# SEC31A – SEC31 homolog A, COPII coat complex component in Canis lupus

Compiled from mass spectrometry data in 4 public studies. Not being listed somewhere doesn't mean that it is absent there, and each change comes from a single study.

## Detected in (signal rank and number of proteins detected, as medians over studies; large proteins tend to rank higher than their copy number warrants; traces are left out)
- mammary tumor [no. 470 of 2000 (1 study)]
- endothelial colony-forming cells [no. 1000 of 7200 (1 study)]

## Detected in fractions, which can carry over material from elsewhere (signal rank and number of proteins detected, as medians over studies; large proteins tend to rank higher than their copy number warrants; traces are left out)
- jejunum, mucus [no. 430 of 3500 (1 study)]
- duodenum, mucus [no. 510 of 3300 (1 study)]
- ileum, mucus [no. 560 of 3100 (1 study)]
- proximal colon, mucus [no. 690 of 3200 (1 study)]
- distal colon, mucus [no. 830 of 3600 (1 study)]

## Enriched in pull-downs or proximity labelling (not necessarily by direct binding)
- Pals1-APEX2-EGFP with H2O2 (0 min) vs no-peroxide control, in streptavidin pull-downs of APEX2 proximity-labelled proteins from MDCK-II cells: 12× (n=3)